3-Aminopropionitrile

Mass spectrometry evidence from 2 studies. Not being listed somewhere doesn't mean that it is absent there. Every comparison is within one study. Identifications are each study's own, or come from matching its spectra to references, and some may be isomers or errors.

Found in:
latex (Hevea brasiliensis); 1 study
pupa (Megachile rotundata); 1 study

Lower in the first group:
melanized pupae vs red-eye pupae — whole pupae of the alfalfa leafcutting bee Megachile rotundata — 1.7-fold (n=20)